**Proteins in laser-microdissected neuromelanin granules from human substantia nigra of a control donor (rows 1–294 of 1177)**

Neuromelanin granules are pigmented, organelle-like structures in dopaminergic neurons of the human substantia nigra pars compacta. They hold neuromelanin together with proteins, lipids and metals and are thought to derive partly from lysosome-related compartments. Here, granule-containing areas were cut by laser microdissection from post-mortem midbrain sections of a donor without neurological disease. Because common laboratory rodents lack these granules, studies rely on post-mortem human tissue.

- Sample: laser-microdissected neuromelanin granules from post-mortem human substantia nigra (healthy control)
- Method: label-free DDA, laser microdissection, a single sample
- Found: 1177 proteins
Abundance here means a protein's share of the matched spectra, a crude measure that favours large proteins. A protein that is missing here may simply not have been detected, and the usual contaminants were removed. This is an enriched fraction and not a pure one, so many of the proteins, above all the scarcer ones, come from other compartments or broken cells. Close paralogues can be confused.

| rank | gene | accession | description | abundance (ppm) |
| --- | --- | --- | --- | --- |
| 1 | GFAP | P14136 | Glial fibrillary acidic protein | 15000 |
| 2 | TUBA1A | Q71U36 | Tubulin alpha-1A chain | 10000 |
| 3 | SPTAN1 | Q13813 | Spectrin alpha chain, non-erythrocytic 1 | 9600 |
| 4 | HBB | P68871 | Hemoglobin subunit beta | 9600 |
| 5 | DYNC1H1 | Q14204 | Cytoplasmic dynein 1 heavy chain 1 | 7100 |
| 6 | HSP90AA1 | P07900 | Heat shock protein HSP 90-alpha | 6900 |
| 7 | MAP2 | P11137 | Microtubule-associated protein 2 | 6500 |
| 8 | TUBB4A | P04350 | Tubulin beta-4A chain | 6500 |
| 9 | CLTC | Q00610 | Clathrin heavy chain 1 | 6200 |
| 10 | SPTBN1 | Q01082 | Spectrin beta chain, non-erythrocytic 1 | 6100 |
| 11 | MAP1B | P46821 | Microtubule-associated protein 1B | 5900 |
| 12 | ATP5F1B | P06576 | ATP synthase F(1) complex subunit beta, mitochondrial | 5900 |
| 13 | ATP5F1A | P25705 | ATP synthase F(1) complex subunit alpha, mitochondrial | 5300 |
| 14 | ATP1A3 | P13637 | Sodium/potassium-transporting ATPase subunit alpha-3 | 5000 |
| 15 | CKB | P12277 | Creatine kinase B-type | 4900 |
| 16 | DPYSL2 | Q16555 | Dihydropyrimidinase-related protein 2 | 4800 |
| 17 | HBA1 | P69905 | Hemoglobin subunit alpha | 4400 |
| 18 | ACTB | P60709 | Actin, cytoplasmic 1 | 4200 |
| 19 | GAPDH | P04406 | Glyceraldehyde-3-phosphate dehydrogenase | 4100 |
| 20 | EPDR1 | Q9UM22 | Mammalian ependymin-related protein 1 | 4100 |
| 21 | NEFM | P07197 | Neurofilament medium polypeptide | 4100 |
| 22 | MAP1A | P78559 | Microtubule-associated protein 1A | 4100 |
| 23 | FARSB | Q9NSD9 | Phenylalanine--tRNA ligase beta subunit | 4000 |
| 24 | ENO1 | P06733 | Alpha-enolase | 4000 |
| 25 | MBP | P02686 | Myelin basic protein | 3900 |
| 26 | ANXA6 | P08133 | Annexin A6 | 3900 |
| 27 | ALB | P02768 | Albumin | 3800 |
| 28 | PKM | P14618 | Pyruvate kinase PKM | 3600 |
| 29 | HSPA5 | P11021 | Endoplasmic reticulum chaperone BiP | 3600 |
| 30 | SYN1 | P17600 | Synapsin-1 | 3500 |
| 31 | GLUD1 | P00367 | Glutamate dehydrogenase 1, mitochondrial | 3400 |
| 32 | HK1 | P19367 | Hexokinase-1 | 3400 |
| 33 | ACO2 | Q99798 | Aconitate hydratase, mitochondrial | 3300 |
| 34 | ANK2 | Q01484 | Ankyrin-2 | 3300 |
| 35 | CTSD | P07339 | Cathepsin D | 3300 |
| 36 | HSPA8 | P11142 | Heat shock cognate 71 kDa protein | 3300 |
| 37 | TUBB2A | Q13885 | Tubulin beta-2A chain | 3300 |
| 38 | ALDOC | P09972 | Fructose-bisphosphate aldolase C | 3200 |
| 39 | ASAH1 | Q13510 | Acid ceramidase | 3200 |
| 40 | VDAC1 | P21796 | Non-selective voltage-gated ion channel VDAC1 | 3200 |
| 41 | EEF1G | P26641 | Elongation factor 1-gamma | 3200 |
| 42 | ALDOA | P04075 | Fructose-bisphosphate aldolase A | 3100 |
| 43 | NSF | P46459 | Vesicle-fusing ATPase | 3000 |
| 44 | NEFL | P07196 | Neurofilament light polypeptide | 3000 |
| 45 | CNP | P09543 | 2',3'-cyclic-nucleotide 3'-phosphodiesterase | 2900 |
| 46 | PDIA3 | P30101 | Protein disulfide-isomerase A3 | 2900 |
| 47 | TUBA1B | P68363 | Tubulin alpha-1B chain | 2800 |
| 48 | GDI1 | P31150 | Rab GDP dissociation inhibitor alpha | 2700 |
| 49 | PLEC | Q15149 | Plectin | 2700 |
| 50 | GGH | Q92820 | Gamma-glutamyl hydrolase | 2600 |
| 51 | EPB41L3 | Q9Y2J2 | Band 4.1-like protein 3 | 2600 |
| 52 | MDH2 | P40926 | Malate dehydrogenase, mitochondrial | 2600 |
| 53 | TH | P07101 | Tyrosine 3-monooxygenase | 2600 |
| 54 | EEF1A2 | Q05639 | Elongation factor 1-alpha 2 | 2600 |
| 55 | HSPD1 | P10809 | 60 kDa heat shock protein, mitochondrial | 2500 |
| 56 | ENO2 | P09104 | Gamma-enolase | 2500 |
| 57 | STXBP1 | P61764 | Syntaxin-binding protein 1 | 2500 |
| 58 | INA | Q16352 | Alpha-internexin | 2500 |
| 59 | PGK1 | P00558 | Phosphoglycerate kinase 1 | 2400 |
| 60 | SLC25A4 | P12235 | ADP/ATP translocase 1 | 2400 |
| 61 | LDHB | P07195 | L-lactate dehydrogenase B chain | 2400 |
| 62 | HSPA9 | P38646 | Stress-70 protein, mitochondrial | 2300 |
| 63 | ALDH2 | P05091 | Aldehyde dehydrogenase, mitochondrial | 2300 |
| 64 | IARS1 | P41252 | Isoleucine--tRNA ligase, cytoplasmic | 2300 |
| 65 | TPI1 | P60174 | Triosephosphate isomerase | 2300 |
| 66 | EPRS1 | P07814 | Bifunctional glutamate/proline--tRNA ligase | 2300 |
| 67 | UBA1 | P22314 | Ubiquitin-like modifier-activating enzyme 1 | 2300 |
| 68 | SIAE | Q9HAT2 | Sialate O-acetylesterase | 2200 |
| 69 | TKT | P29401 | Transketolase | 2100 |
| 70 | RTN4 | Q9NQC3 | Reticulon-4 | 2000 |
| 71 | SYNJ1 | O43426 | Synaptojanin-1 | 2000 |
| 72 | HSP90AB1 | P08238 | Heat shock protein HSP 90-beta | 2000 |
| 73 | VARS1 | P26640 | Valine--tRNA ligase | 2000 |
| 74 | YWHAE | P62258 | 14-3-3 protein epsilon | 2000 |
| 75 | FARSA | Q9Y285 | Phenylalanine--tRNA ligase alpha subunit | 2000 |
| 76 | MARS1 | P56192 | Methionine--tRNA ligase, cytoplasmic | 2000 |
| 77 | LRPPRC | P42704 | Leucine-rich PPR motif-containing protein, mitochondrial | 2000 |
| 78 | HYOU1 | Q9Y4L1 | Hypoxia up-regulated protein 1 | 2000 |
| 79 | BASP1 | P80723 | Brain acid soluble protein 1 | 2000 |
| 80 | UCHL1 | P09936 | Ubiquitin carboxyl-terminal hydrolase isozyme L1 | 2000 |
| 81 | CTSB | P07858 | Cathepsin B | 2000 |
| 82 | FTH1 | P02794 | Ferritin heavy chain | 2000 |
| 83 | VDAC2 | P45880 | Non-selective voltage-gated ion channel VDAC2 | 1900 |
| 84 | IMMT | Q16891 | MICOS complex subunit MIC60 | 1900 |
| 85 | CALM1 | P0DP23 | Calmodulin-1 | 1800 |
| 86 | IDH2 | P48735 | Isocitrate dehydrogenase [NADP], mitochondrial | 1800 |
| 87 | PURA | Q00577 | Transcriptional activator protein Pur-alpha | 1800 |
| 88 | VCP | P55072 | Transitional endoplasmic reticulum ATPase | 1800 |
| 89 | TUFM | P49411 | Elongation factor Tu, mitochondrial | 1800 |
| 90 | A2M | P01023 | Alpha-2-macroglobulin | 1700 |
| 91 | SLC25A12 | O75746 | Electrogenic aspartate/glutamate antiporter SLC25A12, mitochondrial | 1700 |
| 92 | PRDX1 | Q06830 | Peroxiredoxin-1 | 1700 |
| 93 | YWHAZ | P63104 | 14-3-3 protein zeta/delta | 1700 |
| 94 | PLP1 | P60201 | Myelin proteolipid protein | 1700 |
| 95 | HSP90B1 | P14625 | Endoplasmin | 1700 |
| 96 | SND1 | Q7KZF4 | Staphylococcal nuclease domain-containing protein 1 | 1700 |
| 97 | PEBP1 | P30086 | Phosphatidylethanolamine-binding protein 1 | 1700 |
| 98 | HNRNPK | P61978 | Heterogeneous nuclear ribonucleoprotein K | 1700 |
| 99 | MDH1 | P40925 | Malate dehydrogenase, cytoplasmic | 1700 |
| 100 | DARS1 | P14868 | Aspartate--tRNA ligase, cytoplasmic | 1700 |
| 101 | GNAO1 | P09471 | Guanine nucleotide-binding protein G(o) subunit alpha | 1700 |
| 102 | CANX | P27824 | Calnexin | 1700 |
| 103 | NPEPPS | P55786 | Puromycin-sensitive aminopeptidase | 1700 |
| 104 | ATP6V1A | P38606 | V-type proton ATPase catalytic subunit A | 1700 |
| 105 | MYO5A | Q9Y4I1 | Unconventional myosin-Va | 1600 |
| 106 | RACK1 | P63244 | Small ribosomal subunit protein RACK1 | 1600 |
| 107 | RPN1 | P04843 | Dolichyl-diphosphooligosaccharide--protein glycosyltransferase subunit 1 | 1600 |
| 108 | ATP6V1B2 | P21281 | V-type proton ATPase subunit B, brain isoform | 1600 |
| 109 | PPIA | P62937 | Peptidyl-prolyl cis-trans isomerase A | 1600 |
| 110 | UQCRC1 | P31930 | Cytochrome b-c1 complex subunit 1, mitochondrial | 1600 |
| 111 | HNRNPA2B1 | P22626 | Heterogeneous nuclear ribonucleoproteins A2/B1 | 1600 |
| 112 | VDAC3 | Q9Y277 | Non-selective voltage-gated ion channel VDAC3 | 1600 |
| 113 | ANXA5 | P08758 | Annexin A5 | 1600 |
| 114 | ALDH1A1 | P00352 | Aldehyde dehydrogenase 1A1 | 1600 |
| 115 | RPS27A | P62979 | Ubiquitin-ribosomal protein eS31 fusion protein | 1600 |
| 116 | HADHA | P40939 | Trifunctional enzyme subunit alpha, mitochondrial | 1600 |
| 117 | LARS1 | Q9P2J5 | Leucine--tRNA ligase, cytoplasmic | 1600 |
| 118 | NCAM1 | P13591 | Neural cell adhesion molecule 1 | 1500 |
| 119 | KTN1 | Q86UP2 | Kinectin | 1500 |
| 120 | GPI | P06744 | Glucose-6-phosphate isomerase | 1500 |
| 121 | UQCRC2 | P22695 | Cytochrome b-c1 complex subunit 2, mitochondrial | 1500 |
| 122 | PFKM | P08237 | ATP-dependent 6-phosphofructokinase, muscle type | 1500 |
| 123 | AP2B1 | P63010 | AP-2 complex subunit beta | 1500 |
| 124 | DCTN1 | Q14203 | Dynactin subunit 1 | 1500 |
| 125 | NEFH | P12036 | Neurofilament heavy polypeptide | 1500 |
| 126 | TUBB3 | Q13509 | Tubulin beta-3 chain | 1400 |
| 127 | ABAT | P80404 | 4-aminobutyrate aminotransferase, mitochondrial | 1400 |
| 128 | GOT1 | P17174 | Aspartate aminotransferase, cytoplasmic | 1400 |
| 129 | QARS1 | P47897 | Glutamine--tRNA ligase | 1400 |
| 130 | OPA1 | O60313 | Dynamin-like GTPase OPA1, mitochondrial | 1400 |
| 131 | RPS3 | P23396 | Small ribosomal subunit protein uS3 | 1400 |
| 132 | RPLP0 | P05388 | Large ribosomal subunit protein uL10 | 1400 |
| 133 | SLC25A11 | Q02978 | Mitochondrial 2-oxoglutarate/malate carrier protein | 1400 |
| 134 | CALR | P27797 | Calreticulin | 1400 |
| 135 | GAP43 | P17677 | Neuromodulin | 1400 |
| 136 | DNM1 | Q05193 | Dynamin-1 | 1400 |
| 137 | ELAVL2 | Q12926 | ELAV-like protein 2 | 1400 |
| 138 | CCT4 | P50991 | T-complex protein 1 subunit delta | 1400 |
| 139 | LDHA | P00338 | L-lactate dehydrogenase A chain | 1400 |
| 140 | TNR | Q92752 | Tenascin-R | 1400 |
| 141 | FTL | P02792 | Ferritin light chain | 1400 |
| 142 | CNTN1 | Q12860 | Contactin-1 | 1400 |
| 143 | GSN | P06396 | Gelsolin | 1400 |
| 144 | SOD1 | P00441 | Superoxide dismutase [Cu-Zn] | 1400 |
| 145 | YWHAG | P61981 | 14-3-3 protein gamma | 1400 |
| 146 | HSPE1 | P61604 | 10 kDa heat shock protein, mitochondrial | 1400 |
| 147 | HSPA12A | O43301 | Heat shock 70 kDa protein 12A | 1300 |
| 148 | RPSA | P08865 | Small ribosomal subunit protein uS2 | 1300 |
| 149 | PLD3 | Q8IV08 | 5'-3' exonuclease PLD3 | 1300 |
| 150 | EPB41L1 | Q9H4G0 | Band 4.1-like protein 1 | 1300 |
| 151 | CADPS | Q9ULU8 | Calcium-dependent secretion activator 1 | 1300 |
| 152 | USO1 | O60763 | General vesicular transport factor p115 | 1300 |
| 153 | SCRN1 | Q12765 | Secernin-1 | 1300 |
| 154 | RARS1 | P54136 | Arginine--tRNA ligase, cytoplasmic | 1300 |
| 155 | CCT3 | P49368 | T-complex protein 1 subunit gamma | 1300 |
| 156 | CCT5 | P48643 | T-complex protein 1 subunit epsilon | 1300 |
| 157 | PFKP | Q01813 | ATP-dependent 6-phosphofructokinase, platelet type | 1300 |
| 158 | RPS4X | P62701 | Small ribosomal subunit protein eS4, X isoform | 1300 |
| 159 | NCL | P19338 | Nucleolin | 1300 |
| 160 | NAPB | Q9H115 | Beta-soluble NSF attachment protein | 1300 |
| 161 | CKAP4 | Q07065 | Cytoskeleton-associated protein 4 | 1300 |
| 162 | RPL7A | P62424 | Large ribosomal subunit protein eL8 | 1300 |
| 163 | EIF4A2 | Q14240 | Eukaryotic initiation factor 4A-II | 1300 |
| 164 | DPYSL5 | Q9BPU6 | Dihydropyrimidinase-related protein 5 | 1300 |
| 165 | GOT2 | P00505 | Aspartate aminotransferase, mitochondrial | 1300 |
| 166 | P4HB | P07237 | Protein disulfide-isomerase | 1300 |
| 167 | CAND1 | Q86VP6 | Cullin-associated NEDD8-dissociated protein 1 | 1300 |
| 168 | RAB7A | P51149 | Ras-related protein Rab-7a | 1300 |
| 169 | MAP6 | Q96JE9 | Microtubule-associated protein 6 | 1200 |
| 170 | OGDH | Q02218 | 2-oxoglutarate dehydrogenase complex component E1 | 1200 |
| 171 | PHB1 | P35232 | Prohibitin 1 | 1200 |
| 172 | RPL4 | P36578 | Large ribosomal subunit protein uL4 | 1200 |
| 173 | SYN2 | Q92777 | Synapsin-2 | 1200 |
| 174 | PGAM1 | P18669 | Phosphoglycerate mutase 1 | 1200 |
| 175 | CBR1 | P16152 | Carbonyl reductase [NADPH] 1 | 1200 |
| 176 | CORO2B | Q9UQ03 | Coronin-2B | 1200 |
| 177 | ALDH4A1 | P30038 | Delta-1-pyrroline-5-carboxylate dehydrogenase, mitochondrial | 1200 |
| 178 | MAPRE3 | Q9UPY8 | Microtubule-associated protein RP/EB family member 3 | 1200 |
| 179 | CCT2 | P78371 | T-complex protein 1 subunit beta | 1200 |
| 180 | AP2A1 | O95782 | AP-2 complex subunit alpha-1 | 1200 |
| 181 | DDAH1 | O94760 | N(G),N(G)-dimethylarginine dimethylaminohydrolase 1 | 1200 |
| 182 | NDUFS1 | P28331 | NADH-ubiquinone oxidoreductase 75 kDa subunit, mitochondrial | 1200 |
| 183 | DLAT | P10515 | Dihydrolipoyllysine-residue acetyltransferase component of pyruvate dehydrogenase complex, mitochondrial | 1200 |
| 184 | TCP1 | P17987 | T-complex protein 1 subunit alpha | 1200 |
| 185 | VPS35 | Q96QK1 | Vacuolar protein sorting-associated protein 35 | 1200 |
| 186 | ALDH6A1 | Q02252 | Methylmalonate-semialdehyde/malonate-semialdehyde dehydrogenase [acylating], mitochondrial | 1200 |
| 187 | STX1B | P61266 | Syntaxin-1B | 1200 |
| 188 | DNM1L | O00429 | Dynamin-1-like protein | 1100 |
| 189 | ATP1B1 | P05026 | Sodium/potassium-transporting ATPase subunit beta-1 | 1100 |
| 190 | GNB1 | P62873 | Guanine nucleotide-binding protein G(I)/G(S)/G(T) subunit beta-1 | 1100 |
| 191 | PGRMC1 | O00264 | Membrane-associated progesterone receptor component 1 | 1100 |
| 192 | FASN | P49327 | Fatty acid synthase | 1100 |
| 193 | QDPR | P09417 | Dihydropteridine reductase | 1100 |
| 194 | PYGB | P11216 | Glycogen phosphorylase, brain form | 1100 |
| 195 | YWHAQ | P27348 | 14-3-3 protein theta | 1100 |
| 196 | PRDX2 | P32119 | Peroxiredoxin-2 | 1100 |
| 197 | PRDX6 | P30041 | Peroxiredoxin-6 | 1100 |
| 198 | GLS | O94925 | Glutaminase kidney isoform, mitochondrial | 1100 |
| 199 | SCARB2 | Q14108 | Lysosome membrane protein 2 | 1100 |
| 200 | HSPA4 | P34932 | Heat shock 70 kDa protein 4 | 1100 |
| 201 | CCT8 | P50990 | T-complex protein 1 subunit theta | 1100 |
| 202 | TMSB4X | P62328 | Thymosin beta-4 | 1100 |
| 203 | HSPA4L | O95757 | Heat shock 70 kDa protein 4L | 1100 |
| 204 | DST | Q03001 | Dystonin | 1100 |
| 205 | NOMO2 | Q5JPE7 | BOS complex subunit NOMO2 | 1100 |
| 206 | MAPT | P10636 | Microtubule-associated protein tau | 1100 |
| 207 | DHX9 | Q08211 | ATP-dependent RNA helicase A | 1100 |
| 208 | ACLY | P53396 | ATP-citrate synthase | 1100 |
| 209 | CCT7 | Q99832 | T-complex protein 1 subunit eta | 1100 |
| 210 | PPP1R1B | Q9UD71 | Protein phosphatase 1 regulatory subunit 1B | 1100 |
| 211 | NDUFS3 | O75489 | NADH dehydrogenase [ubiquinone] iron-sulfur protein 3, mitochondrial | 1100 |
| 212 | CS | O75390 | Citrate synthase, mitochondrial | 1100 |
| 213 | GANAB | Q14697 | Neutral alpha-glucosidase AB | 1100 |
| 214 | ATP1A2 | P50993 | Sodium/potassium-transporting ATPase subunit alpha-2 | 1100 |
| 215 | CCT6A | P40227 | T-complex protein 1 subunit zeta | 1100 |
| 216 | NNT | Q13423 | NAD(P) transhydrogenase, mitochondrial | 1100 |
| 217 | ARF1 | P84077 | ADP-ribosylation factor 1 | 1100 |
| 218 | ATP5PD | O75947 | ATP synthase peripheral stalk subunit d, mitochondrial | 1100 |
| 219 | TRIM2 | Q9C040 | Tripartite motif-containing protein 2 | 1100 |
| 220 | CNDP2 | Q96KP4 | Cytosolic non-specific dipeptidase | 1100 |
| 221 | HDLBP | Q00341 | Vigilin | 1100 |
| 222 | AP2A2 | O94973 | AP-2 complex subunit alpha-2 | 1100 |
| 223 | CFL1 | P23528 | Cofilin-1 | 1100 |
| 224 | G3BP2 | Q9UN86 | Ras GTPase-activating protein-binding protein 2 | 1100 |
| 225 | ADD1 | P35611 | Alpha-adducin | 1100 |
| 226 | YWHAH | Q04917 | 14-3-3 protein eta | 1100 |
| 227 | PABPC1 | P11940 | Polyadenylate-binding protein 1 | 1100 |
| 228 | PHB2 | Q99623 | Prohibitin-2 | 1100 |
| 229 | SLC1A2 | P43004 | Excitatory amino acid transporter 2 | 1100 |
| 230 | ACADVL | P49748 | Very long-chain specific acyl-CoA dehydrogenase, mitochondrial | 1100 |
| 231 | PC | P11498 | Pyruvate carboxylase, mitochondrial | 1100 |
| 232 | SERPINA1 | P01009 | Alpha-1-antitrypsin | 1100 |
| 233 | ATP8A1 | Q9Y2Q0 | Phospholipid-transporting ATPase IA | 980 |
| 234 | NCDN | Q9UBB6 | Neurochondrin | 980 |
| 235 | AIMP1 | Q12904 | Aminoacyl tRNA synthase complex-interacting multifunctional protein 1 | 980 |
| 236 | RPS16 | P62249 | Small ribosomal subunit protein uS9 | 980 |
| 237 | CSDE1 | O75534 | Cold shock domain-containing protein E1 | 980 |
| 238 | DCTN2 | Q13561 | Dynactin subunit 2 | 980 |
| 239 | CNTNAP1 | P78357 | Contactin-associated protein 1 | 980 |
| 240 | PA2G4 | Q9UQ80 | Proliferation-associated protein 2G4 | 980 |
| 241 | RPL7 | P18124 | Large ribosomal subunit protein uL30 | 980 |
| 242 | USP5 | P45974 | Ubiquitin carboxyl-terminal hydrolase 5 | 980 |
| 243 | MAPK1 | P28482 | Mitogen-activated protein kinase 1 | 980 |
| 244 | RAB3A | P20336 | Ras-related protein Rab-3A | 980 |
| 245 | RCN2 | Q14257 | Reticulocalbin-2 | 980 |
| 246 | SEPTIN7 | Q16181 | Septin-7 | 980 |
| 247 | RPLP2 | P05387 | Large ribosomal subunit protein P2 | 980 |
| 248 | VAPB | O95292 | Vesicle-associated membrane protein-associated protein B/C | 980 |
| 249 | GLUL | P15104 | Glutamine synthetase | 980 |
| 250 | PRDX3 | P30048 | Thioredoxin-dependent peroxide reductase, mitochondrial | 980 |
| 251 | AQP4 | P55087 | Aquaporin-4 | 980 |
| 252 | COPB2 | P35606 | Coatomer subunit beta' | 980 |
| 253 | RTN1 | Q16799 | Reticulon-1 | 980 |
| 254 | SLC25A3 | Q00325 | Solute carrier family 25 member 3 | 980 |
| 255 | TPP1 | O14773 | Tripeptidyl-peptidase 1 | 980 |
| 256 | RPN2 | P04844 | Dolichyl-diphosphooligosaccharide--protein glycosyltransferase subunit 2 | 980 |
| 257 | DLD | P09622 | Dihydrolipoyl dehydrogenase, mitochondrial | 900 |
| 258 | RPS11 | P62280 | Small ribosomal subunit protein uS17 | 900 |
| 259 | NFASC | O94856 | Neurofascin | 900 |
| 260 | UQCRFS1 | P47985 | Cytochrome b-c1 complex subunit Rieske, mitochondrial | 900 |
| 261 | SCG2 | P13521 | Secretogranin-2 | 900 |
| 262 | ATP6V0A1 | Q93050 | V-type proton ATPase 116 kDa subunit a 1 | 900 |
| 263 | COPA | P53621 | Coatomer subunit alpha | 900 |
| 264 | RPL6 | Q02878 | Large ribosomal subunit protein eL6 | 900 |
| 265 | ATP5PB | P24539 | ATP synthase peripheral stalk subunit b, mitochondrial | 900 |
| 266 | ATP2A2 | P16615 | Sarcoplasmic/endoplasmic reticulum calcium ATPase 2 | 900 |
| 267 | TPPP | O94811 | Tubulin polymerization-promoting protein | 900 |
| 268 | LMNA | P02545 | Prelamin-A/C | 900 |
| 269 | RPS13 | P62277 | Small ribosomal subunit protein uS15 | 900 |
| 270 | NDUFV1 | P49821 | NADH dehydrogenase [ubiquinone] flavoprotein 1, mitochondrial | 900 |
| 271 | SFXN1 | Q9H9B4 | Sideroflexin-1 | 900 |
| 272 | DPP7 | Q9UHL4 | Dipeptidyl peptidase 2 | 900 |
| 273 | SEPTIN2 | Q15019 | Septin-2 | 900 |
| 274 | PADI2 | Q9Y2J8 | Protein-arginine deiminase type-2 | 900 |
| 275 | SOD2 | P04179 | Superoxide dismutase [Mn], mitochondrial | 900 |
| 276 | VCAN | P13611 | Versican core protein | 900 |
| 277 | HSD17B4 | P51659 | Peroxisomal multifunctional enzyme type 2 | 900 |
| 278 | RUFY3 | Q7L099 | Protein RUFY3 | 900 |
| 279 | DNM3 | Q9UQ16 | Dynamin-3 | 900 |
| 280 | ACOT7 | O00154 | Cytosolic acyl coenzyme A thioester hydrolase | 900 |
| 281 | EEF1B2 | P24534 | Elongation factor 1-beta | 900 |
| 282 | PRKDC | P78527 | DNA-dependent protein kinase catalytic subunit | 830 |
| 283 | PRDX5 | P30044 | Peroxiredoxin-5, mitochondrial | 830 |
| 284 | EEF2 | P13639 | Elongation factor 2 | 830 |
| 285 | DDOST | P39656 | Dolichyl-diphosphooligosaccharide--protein glycosyltransferase 48 kDa subunit | 830 |
| 286 | ILF2 | Q12905 | Interleukin enhancer-binding factor 2 | 830 |
| 287 | HNRNPR | O43390 | Heterogeneous nuclear ribonucleoprotein R | 830 |
| 288 | HNRNPA1 | P09651 | Heterogeneous nuclear ribonucleoprotein A1 | 830 |
| 289 | PPT1 | P50897 | Palmitoyl-protein thioesterase 1 | 830 |
| 290 | PSMD11 | O00231 | 26S proteasome non-ATPase regulatory subunit 11 | 830 |
| 291 | RAB11B | Q15907 | Ras-related protein Rab-11B | 830 |
| 292 | CKMT1A | P12532 | Creatine kinase U-type, mitochondrial | 830 |
| 293 | VAMP2 | P63027 | Vesicle-associated membrane protein 2 | 830 |
| 294 | PRCP | P42785 | Lysosomal Pro-X carboxypeptidase | 830 |

The lysosomal enzymes cathepsin D, acid ceramidase and gamma-glutamyl hydrolase, along with ependymin-related protein 1, appear among the more abundant proteins, in keeping with the lysosome-like nature of the granules. Laser microdissection captures some surrounding tissue, so glial (GFAP, myelin basic protein), cytoskeletal and neuronal proteins are also prominent, as are hemoglobin and albumin from blood in the section.